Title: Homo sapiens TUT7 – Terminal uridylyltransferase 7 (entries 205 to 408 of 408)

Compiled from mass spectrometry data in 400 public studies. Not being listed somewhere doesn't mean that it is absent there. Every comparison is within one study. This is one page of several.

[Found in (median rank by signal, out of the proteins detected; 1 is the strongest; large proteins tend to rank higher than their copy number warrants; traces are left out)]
• OCI-AML5 cells — rank 3700 of 5900 (1 study)
• T-REx-293 cells — rank 4100 of 7100 (2 studies, 2800 to 5300)
• peripheral blood mononuclear cells — rank 3800 of 6300 (3 studies, 2800 to 4100)
• KM12C cells — rank 4000 of 6800 (1 study)
• metastatic pancreatic ductal adenocarcinoma tumor — rank 4100 of 7000 (1 study)
• GP2d cells — rank 4000 of 6700 (1 study)
• U2OS cells — rank 4300 of 7800 (6 studies, 2500 to 5500)
• LNCaP cells — rank 3900 of 6400 (4 studies, 2800 to 5100)
• iPSC-derived astrocytes — rank 4000 of 6900 (3 studies, 3100 to 4100)
• colon cancer cells — rank 3800 of 6100 (1 study)
• LM3 cells — rank 3600 of 5300 (1 study)
• LNCaP AI cells — rank 4000 of 6700 (1 study)
• OE33 cells — rank 3600 of 5500 (1 study)
• T-ALL cells — rank 4200 of 7500 (1 study)
• prostate cancer cells — rank 4500 of 8400 (2 studies, 2500 to 6500)
• mesangial cells — rank 4100 of 6800 (1 study)
• OV81.2 cells — rank 4200 of 7200 (1 study)
• embryoid bodies — rank 4200 of 7200 (1 study)
• Kasumi-1 cells — rank 3800 of 5900 (1 study)
• iPSC-derived neuronal cells — rank 4300 of 7600 (1 study)
• SKOV3-IP1 cells — rank 3900 of 6300 (1 study)
• MD55A3 cells — rank 4300 of 7700 (1 study)
• dermal fibroblasts — rank 4200 of 7200 (2 studies, 3700 to 4700)
• iPSC-derived neural cells — rank 4500 of 8300 (1 study)
• induced pluripotent stem cells — rank 4400 of 8000 (7 studies, 3900 to 5200)
• BT-20 cells — rank 4500 of 8100 (1 study)
• SW620 cells — rank 4100 of 6800 (3 studies, 1600 to 4100)
• MM6 cells — rank 3900 of 5900 (1 study)
• embryonic stem cells — rank 4500 of 8100 (4 studies, 3800 to 5700)
• HEL92.1.7 cells — rank 3800 of 5800 (1 study)
• umbilical vein endothelial cells — rank 4100 of 6500 (1 study)
• KM12SM cells — rank 4100 of 6700 (1 study)
• Huh7 cells — rank 5000 of 9800 (3 studies, 2600 to 5100)
• skin organoid epidermis — rank 4300 of 7100 (1 study)
• EOL-1 cells — rank 3900 of 5900 (1 study)
• MV4-11 cells — rank 4500 of 7700 (2 studies, 3700 to 5200)
• BLM cells — rank 4500 of 7700 (1 study)
• Ishikawa cells — rank 4200 of 6800 (1 study)
• SET-2 cells — rank 3900 of 5900 (1 study)
• enteroids — rank 4100 of 6300 (1 study)
• KM12L4a cells — rank 3900 of 5600 (1 study)
• A549 cells (Homo sapiens with Human adenovirus C serotype 5) — rank 3900 of 5600 (1 study)
• choroid plexus organoids — rank 4100 of 6300 (1 study)
• Mono-Mac-6 cells — rank 4000 of 6000 (1 study)
• MEL202 R625G-DEG cells — rank 4600 of 7900 (1 study)
• patient-derived tumoroids — rank 4200 of 6600 (1 study)
• NCI-H1975 cells — rank 4600 of 7900 (1 study)
• PL-21 cells — rank 3900 of 5700 (1 study)
• cholangiocytes — rank 4500 of 7500 (1 study)
• WM239A cells — rank 4400 of 7100 (1 study)
• LPS141 cells — rank 4800 of 8200 (1 study)
• RD cells — rank 4600 of 7700 (2 studies, 3200 to 6100)
• T24 cells — rank 4700 of 7700 (2 studies, 3700 to 5700)
• Panc-1 cells — rank 4100 of 5900 (3 studies, 860 to 5000)
• tumor — rank 4200 of 6200 (1 study)
• HUVEC — rank 4700 of 7900 (2 studies, 4200 to 5300)
• NB4 cells — rank 4100 of 6000 (1 study)
• DU145 cells — rank 4200 of 6000 (1 study)
• breast tumor — rank 4400 of 6700 (1 study)
• microglia — rank 4600 of 7200 (1 study)
• KG-1a cells — rank 4200 of 6000 (1 study)
• BT-474 cells — rank 4600 of 7300 (2 studies, 3000 to 6300)
• mammary xenograft tumor (Homo sapiens with Mus musculus) — rank 4900 of 8100 (1 study)
• CD8+ CAR-T cells — rank 4300 of 6400 (1 study)
• VCaP cells — rank 4300 of 6300 (2 studies, 3700 to 4900)
• pancreatic tumor — rank 5000 of 8200 (2 studies, 4000 to 5900)
• HepG2 cells — rank 4900 of 7800 (9 studies, middle half 4200 to 5200)
• ovarian tumor — rank 4500 of 6800 (2 studies, 4100 to 5000)
• gastric cancer cell lines — rank 4800 of 7500 (1 study)
• Huh7 cells (Homo sapiens with MERS coronavirus) — rank 4600 of 6900 (1 study)
• DLD-1 cells — rank 5300 of 8900 (3 studies, 2200 to 6100)
• liver sinusoidal endothelial cells — rank 4600 of 6800 (1 study)
• endothelial colony forming cells — rank 5100 of 8300 (1 study)
• SK-MEL-147 cells — rank 5000 of 8000 (1 study)
• SK-MEL-2 cells — rank 5000 of 8000 (1 study)
• H441 cells — rank 5000 of 7700 (2 studies, 4900 to 5100)
• NCI-H660 cells — rank 5500 of 9500 (1 study)
• T47D cells — rank 4700 of 6900 (1 study)
• lung — rank 5400 of 8800 (3 studies, 1000 to 6100)
• IMR-90 cells — rank 5000 of 7500 (1 study)
• lentoid bodies — rank 5400 of 8700 (1 study)
• aortic endothelial cells — rank 5400 of 8600 (1 study)
• melanoma — rank 5000 of 7300 (1 study)
• A431 cells — rank 5200 of 7900 (1 study)
• SW1463 cells — rank 5500 of 8600 (1 study)
• HEK293 Flp-In cells — rank 5500 of 8400 (1 study)
• Flp-In 293 cells — rank 5300 of 7700 (1 study)
• iPSC-derived cardiomyocytes — rank 6400 of 11000 (1 study)
• lung endothelial cells — rank 5700 of 8500 (1 study)
• kidney endothelial cells — rank 5700 of 8500 (1 study)
• liver endothelial cells — rank 5800 of 8400 (1 study)
• brain endothelial cells — rank 5900 of 8500 (1 study)

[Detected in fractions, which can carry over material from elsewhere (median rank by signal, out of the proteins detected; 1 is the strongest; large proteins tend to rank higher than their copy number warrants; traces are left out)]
• HEK293T cells, SEC61b-positive ER membrane vesicles — rank 360 of 1700 (1 study)
• fibroblasts, organelles (Homo sapiens with Murine respirovirus) — rank 910 of 6700 (1 study)
• fibroblasts, organelles — rank 1000 of 6700 (1 study)
• fibroblasts, cytosol — rank 1300 of 6100 (1 study)
• fibroblasts, cytosol (Homo sapiens with Murine respirovirus) — rank 1300 of 5900 (1 study)
• fibroblasts, nucleus — rank 1800 of 6600 (1 study)
• fibroblasts, nucleus (Homo sapiens with Murine respirovirus) — rank 1900 of 6600 (1 study)

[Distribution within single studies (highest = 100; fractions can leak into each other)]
• thyroid cancer cells 100, pleura cancer cell lines 93, large intestine cancer cell lines 72, stomach cancer cell lines 71, down to endometrium cancer cell lines 38
• MOLM-13 cells 100, ML-2 cells 86, HL-60 cells 85, OCI-AML3 cells 84, down to KG-1 cells 38
• CAL-33 cells 100, Jurkat cells 56, HEK293T cells 54, SK-N-AS cells 42
• SW1990 cells 100, AsPC-1 cells 79, HPAC cells 76, Panc 10.05 cells 65, down to PANC-1 cells 38
• K562 cells 100, U2OS cells 67, RKO cells 62, LNCaP cells 57, down to HepG2 cells 12
• fractions of HEK293T cells: SEC61b-positive ER membrane vesicles 100, microsomes 17, whole 7

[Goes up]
• human acute myeloid leukaemia cells | TGS1 knockdown vs control shRNA | 1.6× (n=3)
• primary B cells isolated from human peripheral blood and cultured | EBV infection (7 days) vs uninfected | 1.4× (n=3)
• primary B cells isolated from human peripheral blood and cultured | EBV infection (14 days) vs uninfected | 1.5× (n=3)
• primary B cells isolated from human peripheral blood and cultured | EBV infection (28 days) vs uninfected | 1.6× (n=3)
• surgically resected breast tissue from patients with triple-negative breast cancer | triple-negative breast tumor vs matched adjacent non-tumor tissue | 2.7× (n=9)
• human BT-549 breast cancer cells vs human MCF-10A breast epithelial cells | BT-549 triple-negative breast cancer cells vs non-tumorigenic MCF-10A cells | 2.9× (n=9)
• human Calu-3 cells | SARS-CoV-2 infection (24 h) vs mock | 1.4× (n=3)
• cultured human cells | covalent PIN1 inhibitor CL41 vs DMSO | 1.4× (n=2)
• FACS-sorted erythroid cells from in vitro differentiation of human CD34+ hematopoietic stem and progenitor cells | polychromatophilic stage vs late basophilic stage | 1.7× (n=4)
• FACS-sorted erythroid cells from in vitro differentiation of human CD34+ hematopoietic stem and progenitor cells | orthochromatic stage vs polychromatophilic stage | 1.5× (n=4)
• patient-derived GNS166 glioma stem cells cultured as adherent neural stem cell cultures | 5 µM FRB44 vs untreated | 1.6× (n=4)
• patient-derived GNS166 glioma stem cells cultured as adherent neural stem cell cultures | 5 µM FRB56 vs untreated | 1.7× (n=4)
• human HCCLM3 hepatocellular carcinoma cells | TGFB1 (10 ng/mL, 48 h) vs untreated | 1.5× (n=3)
• human HCT116 cells with auxin-inducible degron-tagged UPF1 | auxin-induced UPF1 depletion (24 h) vs DMSO | 1.8× (n=4)
• CD34-positive hematopoietic stem cells from mobilized peripheral blood of healthy donors, expanded in vitro | 14 days on 2D polystyrene vs day 0 | 1.6× (n=4)
• CD34-positive hematopoietic stem cells from mobilized peripheral blood of healthy donors, expanded in vitro | 14 days on 3D PDMS scaffolds vs day 0 | 1.5× (n=4)
• human HT-1080 fibrosarcoma cells | miR-940 overexpression vs control pre-miR transfection | 1.9× (n=4)
• proliferative early-passage human IMR90 lung fibroblasts | Inflachromene (5 days) vs untreated | 1.7× (n=3)
• human iPSC-derived cells carrying doxycycline-inducible NGN2, cultured feeder-free | day 7 of neuronal induction vs undifferentiated iPSCs | 1.7× (n=3)
• human iPSC-derived cells carrying doxycycline-inducible NGN2, cultured feeder-free | day 14 of neuronal induction vs undifferentiated iPSCs | 1.8× (n=3)
• human induced pluripotent stem cells differentiated into keratinocytes in culture | day 17 of differentiation vs day 0 | 1.6× (n=5)
• human K029A melanoma cells | chronic BRAF-inhibitor resistant vs parental, both DMSO-treated | 1.5× (n=3)
• human LNCaP cells grown in charcoal-stripped serum medium | 10 nM R1881 vs ethanol vehicle | 2.2× (n=3)
• human MCF10A cells | TGF-β1 (10 days) vs untreated | 1.5× (n=2)
• human MDA-MB-231 breast cancer cells vs human MCF-10A breast epithelial cells | MDA-MB-231 triple-negative breast cancer cells vs non-tumorigenic MCF-10A cells | 3.9× (n=9)
• human induced pluripotent stem cell-derived retinal pigment epithelium monolayers | 12 h after enzymatic dissociation vs undissociated monolayer | 1.5× (n=3)
• human induced pluripotent stem cell-derived retinal pigment epithelium monolayers | 48 h after enzymatic dissociation vs undissociated monolayer | 1.6× (n=3)
• PMA-differentiated human THP-1 macrophages vs human THP-1 cells | PMA-differentiated M0 macrophages vs undifferentiated THP-1 monocytes | 1.5× (n=3)
• human UM-Chor1 chordoma cells expressing Cas9 | TBXT-inhibiting DARPin D4 vs control DARPin E3_5, both with non-targeting sgRNA | 1.7× (n=3)
• human VCaP prostate cancer cells after 2 days in hormone-deprived medium | 1 nM R1881 for 14 h vs DMSO | 1.7× (n=3)
• human VCaP prostate cancer cells after 2 days in hormone-deprived medium | 1 nM R1881 for 28 h vs DMSO | 2.3× (n=3)
• tissue-engineered human veins | reconditioning with whole blood vs decellularized | 1.4× (n=15)

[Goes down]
• human 22Rv1 prostate cancer cells vs human RWPE-1 benign prostate epithelial cells | 22Rv1 prostate cancer cells vs benign RWPE-1 cells, both in MEM | 2.9× (n=3)
• human A549-ACE2 cells | tubercidin vs DMSO, SARS-CoV infected | 2.4× (n=4)
• human ASC/TERT1 adipose-derived mesenchymal stem cells carrying an empty vector | osteogenic induction for 14 days vs growth medium (day 0), mock control cells | 2.5× (n=3)
• human ASC/TERT1 adipose-derived mesenchymal stem cells carrying a control shRNA vector | osteogenic induction for 14 days vs growth medium (day 0), control shRNA cells | 2.1× (n=3)
• 10-week cortical organoids differentiated from human induced pluripotent stem cells vs human induced pluripotent stem cells (UCLiOO017-A-1 line) | cortical organoids (IDMA medium) vs undifferentiated iPSCs | 3.9× (n=3)
• 10-week cortical organoids differentiated from human induced pluripotent stem cells vs human induced pluripotent stem cells (UCLiOO017-A-1 line) | cortical organoids (BrainPhys medium) vs undifferentiated iPSCs | 2.7× (n=3)
• human HEK293T cells | cysteine-free medium vs complete medium (24 h) | 2.1× (n=4)
• immortalized human KM155C25 skeletal muscle satellite cells | differentiation day 2 (48 h) vs proliferating myoblasts (day -1) | 1.3× (n=3)
• human LNCaP prostate cancer cells vs human RWPE-1 benign prostate epithelial cells | LNCaP prostate cancer cells vs benign RWPE-1 cells, both in MEM | 2× (n=3)
• human MDA-MB-231 breast cancer cells | actinomycin D (18 h) vs untreated | 1.5× (n=5)
• human NB1 neuroblastoma cells | ALKAL2 with lorlatinib vs ALKAL2 alone, 24 h | 1.3× (n=2)
• human PaTu-8902 pancreatic cancer cells | 500 nM brequinar (7 days) vs DMSO | 1.4× (n=3)
• human PaTu-8988T pancreatic cancer cells | 5 uM brequinar (24 h) vs DMSO | 2× (n=3)
• human PC3 prostate cancer cells vs human RWPE-1 benign prostate epithelial cells | PC3 prostate cancer cells vs benign RWPE-1 cells, both in MEM | 3.1× (n=3)
• human ReNcell neural stem cells differentiated into neurons | day 18 vs day 0 of neuronal induction, 2D culture | 1.3× (n=2)
• human ReNcell neural stem cells differentiated into neurons | day 3 vs day 0 of neuronal induction, 3D culture | 1.4× (n=2)
• human ReNcell neural stem cells differentiated into neurons | day 18 vs day 0 of neuronal induction, 3D culture | 1.6× (n=2)

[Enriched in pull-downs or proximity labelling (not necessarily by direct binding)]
• RNA pull-downs from nuclear extract of human cultured cells | modified AMANZI A RNA pull-down vs sense control RNA pull-down | 4.3× (n=3)
• RNA pull-downs from nuclear extract of human cultured cells | unmodified AMANZI A RNA pull-down vs sense control RNA pull-down | 4.5× (n=3)
• streptavidin pull-downs of biotinylated proteins from human cells with doxycycline-inducible TurboID fusions | RAF1 catalytic domain-TurboID vs GFP-TurboID, both amino acid starved for 30 min | 2.2× (n=3)
• BioID proximity-labeling pull-downs from human Flp-In T-REx 293 cells | BirA-ADAR1 p150 vs BirA-GFP, both interferon alpha 2a treated | quantified only in p150 IFN (n=3)
• lncRNA RAP-MS pull-downs from human foreskin fibroblasts lytically infected with HCMV Toledo | RNA4.9 sense probe vs antisense probe | quantified only in RNA4.9 sense (n=2)
• StrepTactin pull-downs from human HEK293 Flp-In T-REx cells | wild-type FUBI-eS30-StHA pull-down vs HASt-GFP pull-down | quantified only in FUBI-eS30 WT (n=3)
• StrepTactin pull-downs from human HEK293 Flp-In T-REx cells | G73,74A FUBI-eS30-StHA pull-down vs HASt-GFP pull-down | quantified only in G73,74A mutant (n=3)
• StrepTactin pull-downs from human HEK293 Flp-In T-REx cells | G74V FUBI-eS30-StHA pull-down vs HASt-GFP pull-down | quantified only in G74V mutant (n=3)
• streptavidin pull-downs of biotinylated proteins from human Flp-In T-REx HEK293 cells | TurboID-SCAPER pull-down vs untagged cells, both with combretastatin A4 | 2.6× (n=2)
• antibody-guided proximity-labeling pull-downs from human HEK293T cells | anti-SSBP1 antibody vs control IgG | quantified only in SSBP1 antibody (n=3)
• antibody-guided proximity-labeling pull-downs from human HEK293T cells | anti-TOMM20 antibody vs control IgG | 9.1× (n=3)
• streptavidin BioID pull-downs from human LX-2 hepatic stellate cells | BirA-YAP pull-down vs BirA empty | 3× (n=3)
• His6-tagged bait pull-downs on m-IMAC columns from human MCF-7 cell lysate | His6-Max pull-down vs His6-GFP control pull-down | 3.5× (n=3, technical repeats)
• streptavidin pull-downs of biotinylated proteins from human RKO cells expressing TurboID-TRIM52 vs streptavidin pull-downs of biotinylated proteins from human RKO cells expressing TurboID-EGFP | TurboID-TRIM52 pull-down vs TurboID-EGFP pull-down, both untreated | 14× (n=3)
• streptavidin pull-downs of biotinylated proteins from human RKO cells expressing TurboID-TRIM52 vs streptavidin pull-downs of biotinylated proteins from human RKO cells expressing TurboID-EGFP | TurboID-TRIM52 pull-down vs TurboID-EGFP pull-down, both with epoxomicin | 6.9× (n=3)
• streptavidin pull-downs of biotinylated proteins from human U87-MG cells expressing doxycycline-induced MX2 constructs with TurboID | MX2-TurboID fusion vs TurboID released from MX2 (T2A control), no interferon | 6.1× (n=4)
• streptavidin pull-downs of biotinylated proteins from human U87-MG cells expressing doxycycline-induced MX2 constructs with TurboID | MX2-TurboID fusion vs TurboID released from MX2 (T2A control), both infected with HSV-1 | 5.8× (n=4)
• anti-ARID1A co-immunoprecipitations from human UROtsa urothelial cells | ARID1A antibody pull-down vs IgG control | 3.8× (n=3)

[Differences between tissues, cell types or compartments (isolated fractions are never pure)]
• Homo sapiens CD4+ T cells | nucleus vs cytosol, resting cells | 2.4× lower (n=3)
• Homo sapiens CD4+ T cells | membrane/organelle fraction vs cytosol, resting cells | 2.2× lower (n=3)
• Homo sapiens | fibroblasts vs iPSCs | 1.5× higher (n=3)
• human HEK293T cells expressing cleavable epitope-tagged SEC61b | microsomes vs cell lysate | 2× higher (n=3)
• Homo sapiens | HT-29 cells vs iPSCs | 1.6× higher (n=3)
• Homo sapiens | RKO cells vs iPSCs | 1.5× higher (n=3)

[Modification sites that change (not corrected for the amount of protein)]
• K11 GlyGly(K) remnant of ubiquitin and ISG15 conjugation (Q5VYS8): lipid droplets isolated from oleic acid-treated, Mycobacterium tuberculosis-infected human THP-1 macrophages | ISG15 knockdown vs control | 12× lower (n=3)
• K117 GlyGly(K) remnant of ubiquitin and ISG15 conjugation (Q5VYS8): lipid droplets isolated from oleic acid-treated, Mycobacterium tuberculosis-infected human THP-1 macrophages | ISG15 knockdown vs control | quantified only in Control (n=3)
• S132 phosphorylation (Q5VYS8): human BL-2 Burkitt lymphoma cells | 30 min anti-IgM stimulation vs unstimulated, both with DMSO solvent | 1.5× higher (n=2)
• S132 phosphorylation (Q5VYS8): human BL-2 Burkitt lymphoma cells | rapamycin vs DMSO, both with anti-IgM | 1.6× lower (n=2)
• S132 phosphorylation (Q5VYS8): washed blood platelets from healthy adult volunteers | CRP-XL (10 µg/ml, 5 min) vs resting | 1.8× higher (n=5)
• S132 phosphorylation (Q5VYS8): human D425 medulloblastoma cells | bFGF (50 ng/ml, 5 min) vs PBS, both with DMSO pretreatment | 1.4× higher (n=3)
• S132 phosphorylation (Q5VYS8): human NCI-H358 lung cancer cells | MRTX1257 (24 h) vs DMSO | 1.9× lower (n=4)
• S132 phosphorylation (Q5VYS8): human foreskin fibroblast HFF-1 cells | monkeypox virus infection (24 h) vs mock | quantified only in MPXV 24 h (n=5)
• S132 phosphorylation (Q5VYS8): human Jurkat T cells | activation for 18 h vs unstimulated | 1.7× higher (n=3)
• S132 phosphorylation (Q5VYS8): human retinal pigment epithelial cells | USP7 inhibitor (2 h) vs untreated | 1.3× higher (n=3)
• S132 phosphorylation (Q5VYS8): human RPE1 epithelial cells | DYRK1B-SFB overexpression (doxycycline, 36 h) vs DYRK1B control line | 1.4× higher (n=2)
• S172 phosphorylation (Q5VYS8): human BL-2 Burkitt lymphoma cells | 30 min anti-IgM stimulation vs unstimulated, both with DMSO solvent | 2× lower (n=2)
• S172 phosphorylation (Q5VYS8): human cardiac myocytes (HCM) in culture | 10% serum (10 min) vs untreated | 1.7× lower (n=4)
• S172 phosphorylation (Q5VYS8): human OVCAR5 ovarian cancer cells | cisplatin for 24 h vs untreated, V5 control cells | quantified only in V5 untreated (n=4)
• S172 phosphorylation (Q5VYS8): human OVCAR5 ovarian cancer cells | cisplatin for 24 h vs untreated, V5-CT45 cells | quantified only in CT45 untreated (n=4)
• S600 phosphorylation (Q5VYS8): human PANC-1 pancreatic carcinoma cells | vvDD-IL2 vaccinia virus infection vs mock | 1.4× lower (n=4)
• T1414 phosphorylation (Q5VYS8): human HaCaT cells | 10% serum (10 min) vs untreated | 3.6× lower (n=4)
• T1414 phosphorylation (Q5VYS8): human MIA PaCa-2 pancreatic cancer cells | MRTX1257 (24 h) vs DMSO | 2.4× lower (n=4)
• T1414 phosphorylation (Q5VYS8): human PANC-1 pancreatic carcinoma cells | vvDD-IL2 vaccinia virus infection vs mock | 1.6× lower (n=4)
• T1414 phosphorylation (Q5VYS8): human SW-480 colorectal adenocarcinoma cells | LB-100 (4 µM, 12 h) vs untreated | 3× higher (n=4)
• T64 phosphorylation (Q5VYS8): human BL-2 Burkitt lymphoma cells | 30 min anti-IgM stimulation vs unstimulated, both with DMSO solvent | 1.6× lower (n=2)
• T64 phosphorylation (Q5VYS8): human HepG2 cells | 10% serum (10 min) vs untreated | 3× lower (n=4)
• Y599 tyrosine phosphorylation (Q5VYS8): human TMD8 B-cell lymphoma cells | CSK inhibitor (15 min) vs DMSO | 2.1× lower (n=3)
• Y77 phosphotyrosine (Q5VYS8): human TMD8 lymphoma cells expressing BTK | BTK L528W vs wild-type BTK, both DMSO-treated | 1.6× lower (n=2)
• Y77 phosphotyrosine (Q5VYS8): human TMD8 lymphoma cells expressing BTK | pirtobrutinib vs DMSO in wild-type BTK cells | 1.7× lower (n=2)
• Y77 phosphotyrosine (Q5VYS8): human TMD8 lymphoma cells expressing BTK | pirtobrutinib vs DMSO in BTK L528W cells | 1.7× lower (n=3)